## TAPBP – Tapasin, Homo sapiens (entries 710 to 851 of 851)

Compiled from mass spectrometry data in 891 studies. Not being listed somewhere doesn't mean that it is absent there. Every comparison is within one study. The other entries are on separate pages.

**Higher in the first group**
severe alcohol-related hepatitis vs healthy liver [RIPA-soluble protein fraction of human liver tissue]: 2.8x (n=11)
alcohol-related cirrhosis vs healthy liver [RIPA-soluble protein fraction of human liver tissue]: 1.8x (n=11)
autoimmune hepatitis vs metabolic dysfunction-associated steatotic liver disease [liver tissue of adults]: 2x (n=15)
interferon gamma vs untreated [cultured human liver endothelial cells]: 4.6x (n=3)
10 nM R1881 vs ethanol vehicle [human LNCaP cells grown in charcoal-stripped serum medium]: 1.8x (n=3)
compound T (48 h) vs DMSO [human LNCaP cells]: 1.5x (n=3)
CL1-5 cell line vs CL1-0 cell line [membrane proteins from human lung adenocarcinoma cell lines]: 1.8x (n=3)
interferon gamma vs untreated [cultured human lung endothelial cells]: 4.5x (n=3)
TNF (24 h) vs untreated [cultured human lung microvascular endothelial cells]: 3.3x (n=3)
M1 macrophages vs monocytes [monocyte-derived myeloid cells from healthy human blood donors vs monocytes from healthy human blood donors]: 8x (n=3)
M2 macrophages vs monocytes [monocyte-derived myeloid cells from healthy human blood donors vs monocytes from healthy human blood donors]: 2.8x (n=3)
CDS2 knockout vs control sgRNA [human MCF7 breast cancer cells]: 1.5x (n=4)
STARD7 shRNA knockdown vs control shRNA [human MCF7 breast cancer cells]: 1.7x (n=3)
3T3-L1A-derived extracellular vesicles (2 µg/ml, 48 h) vs untreated [human MCF-7 breast cancer cells]: 1.5x (n=9)
tamoxifen-resistant (TAMR) vs parental, both serum-starved and unstimulated [human MCF7 breast cancer cells]: 2x (n=3)
tamoxifen-resistant (TAMR) cells with 4-hydroxytamoxifen vs parental cells in normal medium [human MCF7 breast cancer cells]: 2x (n=3)
palbociclib (7 days) vs DMSO, in serum-containing medium [human MDA-MB-231 breast cancer cells]: 2.2x (n=2)
palbociclib (7 days) vs DMSO, serum-free medium for the last 24 h [human MDA-MB-231 breast cancer cells]: 2x (n=3)
radioresistant vs parental (radiosensitive) [human MDA-MB-231 triple-negative breast cancer cells]: 3.1x (n=3)
interferon gamma (M1 polarisation) vs M-CSF-only control [surface proteins of human monocyte-derived macrophages differentiated in culture from CD14+ blood monocytes]: 5.8x (n=2)
M1 polarization (LPS + IFN-gamma) vs M2 polarization (IL-4 + IL-13) [in vitro polarized macrophages derived from blood monocytes of healthy donors]: 2.6x (n=3)
SARS-CoV-2 infection (72 h) vs mock infection [primary human nasal epithelial cells differentiated at air-liquid interface]: 1.7x (n=6)
IFN-γ (24 h) vs no IFN-γ, both with negative control siRNA [human NCI-H1944 lung adenocarcinoma cells]: 1.3x (n=3)
IFN-γ (48 h) vs no IFN-γ, both with negative control siRNA [human NCI-H1944 lung adenocarcinoma cells]: 1.6x (n=3)
IFN-γ (24 h) vs no IFN-γ, both with PTP4A1 siRNA [human NCI-H1944 lung adenocarcinoma cells]: 1.4x (n=3)
IFN-γ (48 h) vs no IFN-γ, both with PTP4A1 siRNA [human NCI-H1944 lung adenocarcinoma cells]: 1.8x (n=3)
ONECUT2 induction with doxycycline vs uninduced [human NCI-H510 small cell lung cancer cells with doxycycline-inducible ONECUT2]: 5.4x (n=4)
day 120 vs day 40 in hSYN1::dTomato+ neurons [hSYN1::dTomato-positive cells FACS-sorted from telencephalic organoids grown from human H9 dual reporter stem cells]: 1.7x (n=3)
RMC-7977 (168 h) vs DMSO [human PANC-1 pancreatic cancer cells]: 2.2x (n=3)
pancreatic ductal adenocarcinoma vs normal [formalin-fixed paraffin-embedded pancreas tissue from people]: quantified only in ductal adenocarcinoma (n=9)
sotorasib (3 days) vs DMSO [human pancreatic ductal adenocarcinoma cells]: 1.9x (n=3)
sotorasib (5 days) vs DMSO [human pancreatic ductal adenocarcinoma cells]: 2.7x (n=3)
JWJ-01-306 (5 days) vs DMSO [human pancreatic ductal adenocarcinoma cells]: 1.7x (n=3)
500 nM brequinar (7 days) vs DMSO [human PaTu-8902 pancreatic cancer cells]: 2.5x (n=3)
5 uM brequinar (7 days) vs DMSO [human PaTu-8902 pancreatic cancer cells]: 2.5x (n=3)
5 uM brequinar (24 h) vs DMSO [human PaTu-8988T pancreatic cancer cells]: 1.5x (n=3)
day 8 vs day 0 of neuronal induction, 2D culture [human ReNcell neural stem cells differentiated into neurons]: 1.6x (n=2)
day 18 vs day 0 of neuronal induction, 2D culture [human ReNcell neural stem cells differentiated into neurons]: 1.9x (n=2)
day 18 vs day 0 of neuronal induction, 3D culture [human ReNcell neural stem cells differentiated into neurons]: 2x (n=2)
palbociclib 6 days vs 2 days [human RPE1 cells arrested in G1 with palbociclib]: 1.4x (n=3)
palbociclib alone (enlarged) vs palbociclib plus Torin1 for 6 days [human RPE1 cells arrested in G1 with palbociclib]: 1.6x (n=3)
enlarged cells vs contact-inhibited cells, both in palbociclib for 6 days [human RPE1 cells arrested in G1 with palbociclib]: 1.3x (n=3)
retinoic acid in 10% FBS for 6 days vs undifferentiated [human SH-SY5Y neuroblastoma cells]: 2.3x (n=3)
retinoic acid then retinoic acid plus TPA in 10% FBS for 6 days vs undifferentiated [human SH-SY5Y neuroblastoma cells]: 3x (n=3)
retinoic acid then retinoic acid plus TPA in 3% FBS for 6 days vs undifferentiated [human SH-SY5Y neuroblastoma cells]: 2.1x (n=3)
differentiation for 10 days vs undifferentiated, wild type [human SH-SY5Y neuroblastoma cells]: 3.2x (n=3)
500 nM decitabine vs untreated [human SKOV3-IP1 ovarian cancer cells]: 1.9x (n=3)
IFNγ priming vs no priming, both infected with EPEC-0 for 2 h [human SNU-C5 colorectal cancer cells]: 3.3x (n=2)
IFNγ priming vs no priming, both infected with EPEC-1 for 2 h [human SNU-C5 colorectal cancer cells]: 3x (n=2)
FB23-2 (8 µM, 24 h) vs DMSO [patient-derived SU-DIPGXIII diffuse midline glioma cells]: 1.6x (n=3)
hypoxia vs normoxia, both at pH 6.4 [human SW1222 colorectal cancer cells]: 1.7x (n=3)
acidic pH 6.4 vs pH 7.4, both in hypoxia [human SW1222 colorectal cancer cells]: 1.7x (n=3)
BAP1 overexpression vs control, after syncytiotrophoblast differentiation [syncytiotrophoblasts differentiated in culture from human trophoblast stem cells]: 2.4x (n=3)
semantic dementia vs non-demented controls [laser-microdissected grey matter of temporal cortex from human post-mortem brain]: 1.7x (n=22)
Semliki Forest virus infection vs mock [human THP-1 cells]: 2.4x (n=4)
40 nM bis-HTE-dd-cGAMP for 18 h vs untreated [human THP-1 monocytic cells]: 2.4x (n=4)
LPS + IFNγ (48 h) vs PBS control [PMA-differentiated human THP-1 macrophages]: 6.8x (n=4)
M1-like polarization (IFN-gamma + LPS) vs M0 macrophages [PMA-differentiated human THP-1 macrophages]: 3.6x (n=3)
tRNALeu(TAA) transfection vs no tRNA, both with 100 nM camptothecin [human TOV-112D ovarian cancer cells treated with transfection reagent]: 2.5x (n=3)
2% DMSO vs N2B27 medium without DMSO [human naive pluripotent stem cells differentiated in 2D culture toward trophectoderm]: 2.1x
BAP1 overexpression vs control [trophoblast organoids derived from human trophoblast stem cells]: 3x (n=3)
temozolomide for 10 days vs untreated [human U251 glioblastoma cells under continuous temozolomide treatment]: 1.5x (n=5)
temozolomide for 13 days vs untreated [human U251 glioblastoma cells under continuous temozolomide treatment]: 1.5x (n=5)
temozolomide for 21 days vs untreated [human U251 glioblastoma cells under continuous temozolomide treatment]: 1.5x (n=5)
IFN-γ (24 h) vs untreated control at 24 h [human U-2 OS osteosarcoma cells]: 7.1x (n=3)
DON plus prostratin vs untreated [human U937 promonocytic cells]: 1.3x (n=3)
aging vs control [human WI-38 fibroblast cells]: 1.7x

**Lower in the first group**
22Rv1 prostate cancer cells vs benign RWPE-1 cells, both in MEM [human 22Rv1 prostate cancer cells vs human RWPE-1 benign prostate epithelial cells]: 7.8x (n=3)
thalidomide-degrader-resistant vs parental [human A1847 ovarian cancer cells]: 1.5x (n=4)
BRAF-inhibitor-resistant A375R vs parental A375, both DMSO-treated [BRAF-inhibitor-resistant human A375R melanoma cells selected with PLX4032 vs human A375 melanoma cells]: 1.8x (n=4)
PRDX6 knockdown vs control siRNA [human A549 lung carcinoma cells]: quantified only in Control (n=3)
EBV infection (2 days) vs uninfected [primary B cells isolated from human peripheral blood and cultured]: 1.4x (n=3)
3D culture vs 2D culture [human C3A hepatocellular carcinoma cells]: 2.2x (n=3)
SARS-CoV-2 infection (24 h) vs mock [human Calu-3 cells]: 1.4x (n=3)
5 µM FRB44 vs untreated [patient-derived GNS166 glioma stem cells cultured as adherent neural stem cell cultures]: 2.1x (n=4)
5 µM FRB56 vs untreated [patient-derived GNS166 glioma stem cells cultured as adherent neural stem cell cultures]: 2.5x (n=4)
gefitinib-resistant HCC827/GR vs parental HCC827 [human HCC827 lung adenocarcinoma cells]: 1.5x (n=3)
HNF4A DNA-binding domain deletion vs wild type, at day 16 [immature hepatocytes (day 16 of differentiation) derived from human embryonic stem cells]: quantified only in Day 16 WT (n=4)
NCGC-6782 (1 µM, 24 h) vs DMSO [human HT-1080 cells]: 1.6x (n=4)
MERS-CoV infection (24 h) vs mock [human Huh7 hepatoma cells]: 1.3x (n=3)
day 1 vs day 0 of neuronal differentiation [H9 human embryonic stem cells differentiating into induced neurons by NGN2 induction]: 1.4x (n=2)
day 2 vs day 0 of neuronal differentiation [H9 human embryonic stem cells differentiating into induced neurons by NGN2 induction]: 2.2x (n=2)
day 4 vs day 0 of neuronal differentiation [H9 human embryonic stem cells differentiating into induced neurons by NGN2 induction]: 6.1x (n=2)
day 6 vs day 0 of neuronal differentiation [H9 human embryonic stem cells differentiating into induced neurons by NGN2 induction]: 10x (n=2); this study has 3 more such comparisons
day 7 of neuronal induction vs undifferentiated iPSCs [human iPSC-derived cells carrying doxycycline-inducible NGN2, cultured feeder-free]: quantified only in iPSC (n=3)
iPSC 201B7 vs parental dermal fibroblasts [human induced pluripotent stem cells 201B7 vs human dermal fibroblasts HDF1388 in culture]: 13x (n=3)
day 3 of neuronal differentiation vs undifferentiated iPSCs [human KOLF2.1J iPSCs differentiated into neurons in culture]: 5.1x (n=5)
day 7 of neuronal differentiation vs undifferentiated iPSCs [human KOLF2.1J iPSCs differentiated into neurons in culture]: quantified only in day 0 (n=5)
day 10 of neuronal differentiation vs undifferentiated iPSCs [human KOLF2.1J iPSCs differentiated into neurons in culture]: quantified only in day 0 (n=5)
day 14 of neuronal differentiation vs undifferentiated iPSCs [human KOLF2.1J iPSCs differentiated into neurons in culture]: quantified only in day 0 (n=5); this study has 2 more such comparisons
RNF19B activation vs non-targeting control, both after CTL019 CAR-T cells [human JeKo-1 mantle cell lymphoma cells with CRISPR activation]: 2.3x (n=3)
chronic BRAF-inhibitor resistant vs parental, both DMSO-treated [human K029A melanoma cells]: 2.7x (n=3)
PUM2 siRNA vs non-targeting siRNA [human KGN granulosa tumor cells]: 1.7x (n=3)
LNCaP prostate cancer cells vs benign RWPE-1 cells, both in MEM [human LNCaP prostate cancer cells vs human RWPE-1 benign prostate epithelial cells]: 5.9x (n=3)
M2a vs M1 polarization, both in 2D culture [human macrophages cultured on type I collagen]: 3.9x (n=2)
M2a vs M1 polarization, both in 3D collagen gel [human macrophages cultured on type I collagen]: 7.2x (n=2)
long-term estrogen-deprived (LTED) vs parental, both serum-starved and unstimulated [human MCF7 breast cancer cells]: 2.4x (n=3)
long-term estrogen-deprived (LTED) cells in their own estrogen-free medium vs parental cells in normal medium [human MCF7 breast cancer cells]: 3x (n=3)
long-term estrogen deprivation vs parental regular medium [human MCF7 breast cancer cells]: 2.9x (n=3)
E14 (1 µM, 18 h) vs DMSO [human MM.1S multiple myeloma cells]: 1.9x (n=4)
M2a (M-CSF, then IL-4 and IL-13) vs M1 (GM-CSF, then LPS and IFN-γ) [primary human monocyte-derived macrophages differentiated in vitro from blood CD14+ monocytes]: 6x (n=4)
M2c (M-CSF, then IL-10) vs M1 (GM-CSF, then LPS and IFN-γ) [primary human monocyte-derived macrophages differentiated in vitro from blood CD14+ monocytes]: 6.5x (n=4)
BCL2 inhibitor (72 h) vs DMSO [human high-grade serous ovarian cancer cells]: 1.6x (n=3)
doxycycline-induced EWSR1-FLI1 knockdown vs untreated [human POE Ewing sarcoma cells with doxycycline-inducible EWSR1-FLI1 shRNA]: 1.7x (n=3)
STAU1 knockdown vs control [human RD embryonal rhabdomyosarcoma cells]: 3.8x (n=3)
doxycycline-induced EWSR1-FLI1 knockdown vs untreated [human RH-1 Ewing sarcoma cells with doxycycline-inducible EWSR1-FLI1 shRNA]: 1.6x (n=3)
KSFM vs MEM culture medium in RWPE-1 cells [human RWPE-1 benign prostate epithelial cells]: 1.8x (n=3)
differentiated vs undifferentiated, wild type [human SH-SY5Y neuroblastoma cells]: 3.7x (n=3)
4 days vs 0 min of differentiation [human pluripotent stem cells differentiating into cerebral organoids]: 1.8x (n=4)
8 days vs 0 min of differentiation [human pluripotent stem cells differentiating into cerebral organoids]: 1.9x (n=4)
TBXT-inhibiting DARPin D4 vs control DARPin E3_5, both with non-targeting sgRNA [human UM-Chor1 chordoma cells expressing Cas9]: 1.5x (n=3)

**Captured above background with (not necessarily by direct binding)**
HA-calnexin pull-down vs HA tag alone, mock-infected [anti-HA pull-downs from human A549 cells constitutively expressing HA-tagged proteins]: 380x (n=4)
FLAG-PLIN5 pull-down vs FLAG-β-Gal pull-down [anti-FLAG pull-downs from human AC16 cardiomyocytes]: quantified only in PLIN5 wt IP (n=3)
FLAG-PLIN5(Δ461-463) pull-down vs FLAG-β-Gal pull-down [anti-FLAG pull-downs from human AC16 cardiomyocytes]: quantified only in PLIN5 Δ461-463 IP (n=3)
Flag-UBL3 pull-down vs Flag-UBL3 C113/114A mutant pull-down [anti-FLAG pull-downs from human MDA-MB-231 cells]: quantified only in Flag-UBL3 (n=3)
ZDHHC20(Y181G) vs wild-type ZDHHC20, both labelled with 18-Bz probe [probe-labelled, click-enriched proteins from human PANC-1 cells overexpressing ZDHHC20]: quantified only in Y181G mutant (n=4)
probe 2 vs Navtemadlin alone without probe [streptavidin-enriched proteins from human SJSA-1 cells photo-crosslinked with clickable probes]: quantified only in Probe 2 (n=4)
OB-b3 probe vs parent compound OB-b alone [streptavidin-type (NeutrAvidin) enrichment of probe-labelled proteins from human SJSA-1 cells]: quantified only in probe (n=4)
probe PP-2 vs parent compound without probe [biotin-neutravidin enrichments of photo-crosslinked, clicked proteins from human SJSA-1 osteosarcoma cells]: quantified only in probe (n=4)
anti-phospho-STAT3 (Y705) pull-down vs IgG control pull-down, scrambled siRNA [pull-downs from human primary CD4+ T cells differentiated in culture into Th17 cells]: 8.8x (n=4)

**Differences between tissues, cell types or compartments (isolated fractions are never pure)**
primary adipocytes vs stromal vascular fraction [Homo sapiens]: 9x lower (n=7)
immune-enriched vs tumor-enriched cellular neighborhood [archival FFPE triple-negative breast cancer tissue, laser-microdissected cellular neighborhoods]: 1.9x higher (n=4)
membrane/organelle fraction vs cytosol, resting cells [Homo sapiens CD4+ T cells]: 4.4x higher (n=3)
CD8+ T cells vs B cells [Homo sapiens]: 1.8x higher (n=4)
isolated cerebral vessels vs bulk cortical tissue [cortical brain tissue of healthy adult humans]: 19x higher (n=4)
embryonic stem cells vs foreskin fibroblasts [Homo sapiens]: quantified only in Fibroblasts (n=3)
epithelium overlying fibroblastic foci vs IPF alveoli [laser-capture microdissected formalin-fixed lung tissue from humans]: 2.8x lower (n=11)
FOXJ1-positive vs FOXJ1-negative epithelium [laser-microdissected epithelial cells from human fallopian tube lesions and high-grade serous carcinoma]: 1.7x lower (n=25)
fibroblastic foci vs IPF alveoli [laser-capture microdissected formalin-fixed lung tissue from humans]: 2.1x lower (n=12)
HBMEC/ciB vs hCMEC/D3 plasma membrane [Homo sapiens plasma membrane]: 1.7x lower (n=3)
HUVECs vs iPSCs [Homo sapiens]: 7.1x higher (n=3)
KURAMOCHI vs OVSAHO cells [Homo sapiens]: 1.8x lower (n=6)
KURAMOCHI vs NIHOVCAR3 cells [Homo sapiens]: 3.5x higher (n=6)
CD44-negative GLAST-negative oligodendrocyte-like cells vs CD44-positive GLAST-positive astrocyte-like cells [sorted cells of the IDH1-mutant astrocytoma-derived line LGG275 after growth factor withdrawal]: 1.9x lower (n=3)
MoVes vs small EVs [extracellular vesicles from human MDA-MB-231 breast cancer cells]: 49x higher (n=3)
monocytes vs CD8+ T cells [Homo sapiens]: 3.3x lower (n=4)
hSYN1::dTomato+ neurons vs SOX2::EGFP+ progenitors at day 120 [Homo sapiens]: 2.4x lower (n=3)
stroma vs tumor epithelium [Homo sapiens]: 2.2x lower (n=15)
RS4;11 B-ALL cells vs EBV B lymphoblastoid cells [Homo sapiens cell surface]: 3.4x lower (n=3)
SCC-25 cells vs HSC-6 cells [Homo sapiens]: 11x higher (n=3)
extruded nanovesicles vs whole cell lysate [Homo sapiens trophectoderm stem cells]: 3.8x higher (n=5)
whole adipose tissue vs stromal vascular fraction [Homo sapiens]: 2.9x lower (n=7)